Mus musculus Dcaf8 (DDB1- and CUL4-associated factor 8) (entries 1 to 157 of 315)

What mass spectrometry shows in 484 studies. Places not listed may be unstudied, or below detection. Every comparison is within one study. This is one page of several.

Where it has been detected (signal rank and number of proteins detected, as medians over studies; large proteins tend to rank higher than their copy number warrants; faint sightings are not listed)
  MII oocytes — rank 330 of 5200 (3 studies, 270 to 400)
  late 1-cell embryo — rank 400 of 5200 (2 studies, 320 to 470)
  germinal vesicle oocytes — rank 360 of 3800 (2 studies, 240 to 480)
  late 2-cell embryo — rank 540 of 5200 (2 studies, 440 to 630)
  full-grown oocytes — rank 450 of 3200 (2 studies, 430 to 470)
  oocytes — rank 440 of 2000 (8 studies, middle half 390 to 540)
  1-cell embryo — rank 450 of 2000 (2 studies, 330 to 570)
  mini-oocytes — rank 820 of 6000 (1 study)
  4-cell embryo — rank 670 of 3600 (2 studies, 580 to 770)
  bone marrow inflammatory monocytes — rank 1000 of 6700 (1 study)
  N9 microglia — rank 990 of 6300 (1 study)
  metaphase II oocytes — rank 520 of 1600 (1 study)
  NSC-34 cells — rank 1100 of 6300 (1 study)
  cortical astrocytes — rank 1100 of 6500 (1 study)
  B16-F10 cells — rank 1300 of 7400 (1 study)
  lung fibroblasts — rank 1300 of 7100 (1 study)
  reticulocytes — rank 700 of 2000 (1 study)
  MH22a cells — rank 1300 of 6300 (1 study)
  2-cell embryo — rank 700 of 1800 (2 studies, 540 to 870)
  embryo — rank 1300 of 5400 (2 studies, 220 to 2400)
  small intestine — rank 1500 of 6000 (2 studies, 960 to 2000)
  tenocytes — rank 1500 of 6200 (1 study)
  blood progenitor cells — rank 1700 of 8300 (1 study)
  8-cell embryo — rank 1200 of 3900 (2 studies, 990 to 1500)
  round spermatids — rank 1500 of 6100 (2 studies, 1100 to 2000)
  muscle stem cells — rank 1500 of 5900 (2 studies, 1100 to 2000)
  morula — rank 1300 of 4300 (2 studies, 1200 to 1500)
  subcutaneous adipose tissue — rank 1600 of 6200 (2 studies, 1100 to 2200)
  ML-1 cells — rank 1800 of 7000 (1 study)
  visceral adipose tissue — rank 1700 of 6300 (2 studies, 890 to 2500)
  spermatogonia — rank 1600 of 5900 (2 studies, 1500 to 1800)
  orthotopic ovarian tumor — rank 650 of 930 (1 study)
  gonadal adipose tissue — rank 1700 of 6400 (1 study)
  CLU177 cells — rank 1400 of 4100 (1 study)
  paw skin — rank 1800 of 6900 (2 studies, 800 to 2800)
  embryo head — rank 1900 of 7400 (1 study)
  primary myoblasts — rank 1600 of 5000 (2 studies, 950 to 2200)
  tibialis anterior muscle — rank 1200 of 3000 (1 study)
  anterior presomitic mesoderm — rank 2000 of 7500 (1 study)
  diaphragm — rank 1800 of 6100 (1 study)
  neural stem cells — rank 1800 of 6500 (2 studies, 1700 to 2000)
  somites — rank 2000 of 7500 (1 study)
  neocortex — rank 1700 of 5100 (1 study)
  C2C12 cells — rank 1800 of 6100 (2 studies, 1600 to 2000)
  posterior presomitic mesoderm — rank 2000 of 7400 (1 study)
  thoracic aorta — rank 2100 of 7900 (1 study)
  Hepa 1-6 cells — rank 1800 of 6100 (2 studies, 1600 to 2000)
  preCFU-E bone marrow progenitors — rank 1600 of 4400 (1 study)
  MIN6 cells — rank 2100 of 8300 (1 study)
  ovary — rank 2000 of 6900 (2 studies, 1700 to 2200)
  AML12 cells — rank 1500 of 4100 (3 studies, 1400 to 2000)
  type II pneumocytes — rank 950 of 1600 (1 study)
  thymus — rank 2100 of 7800 (3 studies, 1300 to 2800)
  preMegE bone marrow progenitors — rank 1600 of 4200 (1 study)
  cardiac outflow tract — rank 1900 of 6200 (1 study)
  muscle satellite cells — rank 1300 of 2700 (1 study)
  gastruloids — rank 1800 of 5000 (1 study)
  skeletal muscle — rank 1500 of 3700 (9 studies, middle half 1400 to 2000)
  lymph node T cells — rank 2100 of 7000 (1 study)
  mIMCD-3 cells — rank 1800 of 5100 (2 studies)
  activated splenocytes — rank 1800 of 5000 (1 study)
  induced regulatory T cells — rank 1600 of 3800 (1 study)
  IMG microglial cells — rank 2200 of 7700 (2 studies, 2100 to 2400)
  CD4+ T cells — rank 2100 of 7100 (7 studies, 1800 to 3800)
  pancreatic epithelial cells — rank 1900 of 5400 (1 study)
  Hoxb8-FL cells — rank 1300 of 2600 (1 study)
  LLC cells — rank 1900 of 5500 (1 study)
  activated B cells — rank 2300 of 7800 (2 studies, 1800 to 2700)
  spinal cord neural stem cells — rank 1900 of 5400 (1 study)
  bone marrow pro/pre-B cells — rank 1700 of 4200 (1 study)
  muscle — rank 1600 of 3500 (2 studies, 1400 to 1700)
  NIH-3T3 cells — rank 2100 of 6200 (4 studies, 1600 to 4500)
  pluripotent stem cells — rank 2200 of 7000 (1 study)
  C2C12 myotubes — rank 1600 of 3700 (4 studies, 1000 to 2200)
  T cells — rank 2100 of 6100 (3 studies, 2100 to 2600)
  B16 cells — rank 2000 of 5600 (1 study)
  oocytes and preimplantation embryos — rank 1400 of 2600 (1 study)
  testis — rank 2000 of 5500 (8 studies, middle half 1600 to 2600)
  spinal cord stem cell cultures — rank 1900 of 4900 (1 study)
  neural progenitor cells — rank 1900 of 4600 (2 studies, 1400 to 2300)
  reprogrammed hepatocytes — rank 1700 of 3800 (1 study)
  γδT17 cells — rank 2200 of 6100 (1 study)
  immortalized bone marrow-derived macrophages — rank 1900 of 4800 (4 studies, 1100 to 3000)
  bone marrow — rank 2400 of 7600 (2 studies, 1600 to 3300)
  subcutaneous white adipose tissue — rank 2200 of 6100 (3 studies, 1800 to 4000)
  epididymal white adipose tissue — rank 2100 of 5500 (4 studies, 1400 to 3600)
  cardiomyocytes — rank 2200 of 5800 (2 studies, 2000 to 2300)
  heart left ventricle — rank 2000 of 4600 (4 studies, 1800 to 2200)
  podocytes — rank 2100 of 5500 (2 studies, 2000 to 2300)
  glomeruli — rank 2900 of 9700 (1 study)
  LM3 cells — rank 2200 of 5800 (1 study)
  head — rank 2200 of 5800 (1 study)
  Hoxb8-derived macrophages — rank 2100 of 5100 (2 studies, 1800 to 2400)
  kidney medullary cells — rank 1900 of 4200 (1 study)
  liver — rank 2200 of 5300 (68 studies, middle half 1800 to 2500)
  calvarial osteoblasts — rank 2100 of 4800 (1 study)
  cancer-associated fibroblasts — rank 2200 of 5500 (1 study)
  intestinal organoids — rank 2200 of 5300 (2 studies, 2100 to 2300)
  jejunum — rank 2700 of 7600 (2 studies, 2300 to 3000)
  AML cells — rank 2300 of 5600 (1 study)
  fibroblasts — rank 2400 of 6400 (2 studies, 1900 to 3000)
  B cells — rank 2400 of 6000 (3 studies, 2300 to 2400)
  skin fibroblasts — rank 2300 of 5400 (1 study)
  hepatoma cells — rank 2900 of 8600 (1 study)
  lung tumor — rank 2300 of 5500 (1 study)
  preosteoclasts — rank 2300 of 5600 (1 study)
  NCU10K cells — rank 1900 of 3600 (1 study)
  mast cells — rank 2600 of 6600 (1 study)
  neural retina — rank 2500 of 6200 (2 studies, 1700 to 3300)
  astrocytes — rank 2600 of 6800 (2 studies, 1500 to 3700)
  embryonic fibroblasts — rank 2500 of 6400 (20 studies, middle half 2300 to 2800)
  gastrocnemius muscle — rank 2000 of 3800 (4 studies, 1600 to 2300)
  spleen B cells — rank 2500 of 5900 (2 studies, 2400 to 2500)
  liver endothelial cells — rank 2100 of 4100 (1 study)
  heart — rank 2200 of 4800 (18 studies, middle half 2000 to 2600)
  CD8+ T cells — rank 2600 of 6700 (12 studies, middle half 2300 to 2900)
  embryonic cerebral cortex — rank 2500 of 6200 (2 studies, 2200 to 2800)
  gonadal white adipocytes — rank 2800 of 7600 (1 study)
  kidney — rank 2500 of 5800 (18 studies, middle half 2100 to 2900)
  bEnd.3 cells — rank 2400 of 5300 (2 studies, 2200 to 2600)
  alveolar type 2 cells — rank 2000 of 3700 (1 study)
  soleus muscle — rank 2300 of 4900 (4 studies, 1200 to 2600)
  spleen — rank 2900 of 7500 (9 studies, middle half 2000 to 3300)
  Ba/F3 cells — rank 2400 of 5300 (2 studies, 2100 to 2700)
  cytotoxic T cells — rank 2700 of 6600 (5 studies, 2500 to 3400)
  blood plasma — rank 1600 of 2400 (1 study)
  Neuro-2a cells — rank 2900 of 7200 (2 studies, 2600 to 3200)
  naive CD4+ T cells — rank 2200 of 4200 (2 studies, 2000 to 2300)
  colon — rank 3200 of 8800 (3 studies, 3000 to 3600)
  spleen T cells — rank 2000 of 3300 (1 study)
  Th2 cells — rank 2900 of 7200 (2 studies, 2200 to 3600)
  activated CD4+ T cells — rank 2300 of 4600 (2 studies, 1800 to 2800)
  spinal cord macrophages — rank 3100 of 8400 (1 study)
  hematopoietic progenitor cells — rank 2800 of 6600 (1 study)
  kidney glomerulus — rank 3200 of 8800 (1 study)
  osteoclasts — rank 2000 of 3400 (1 study)
  iKras PDAC cells — rank 2500 of 5100 (1 study)
  right ventricle — rank 2400 of 5000 (2 studies, 2000 to 2900)
  spermatocytes — rank 2900 of 7000 (1 study)
  quadriceps muscle — rank 2300 of 4200 (2 studies, 2100 to 2400)
  forebrain — rank 3000 of 7600 (1 study)
  fetal liver HSPCs — rank 2100 of 3800 (1 study)
  brown adipose tissue — rank 2400 of 4700 (7 studies, 1400 to 2900)
  immortalized macrophages — rank 2100 of 3400 (2 studies, 1000 to 3100)
  naive CD8+ T cells — rank 2400 of 4700 (2 studies, 2200 to 2700)
  lung adenocarcinoma cells — rank 2600 of 5500 (1 study)
  cerebellum — rank 2900 of 6600 (3 studies, 1900 to 3100)
  peritoneal macrophages — rank 3000 of 6800 (1 study)
  BV-2 cells — rank 2800 of 6200 (3 studies, 2200 to 3600)
  blood myeloid cells — rank 2800 of 6000 (1 study)
  brain endothelial cells — rank 2700 of 5500 (3 studies, 2300 to 3000)
  small cell lung cancer cells — rank 2800 of 5700 (1 study)
  stomach — rank 3200 of 7700 (3 studies, 3000 to 3400)
  large intestine — rank 3100 of 7300 (1 study)
  blastocyst — rank 2500 of 4400 (3 studies, 2200 to 2800)
  MutuDC cells — rank 3000 of 6400 (1 study)
  pancreatic islets — rank 3100 of 7200 (4 studies, 1400 to 4000)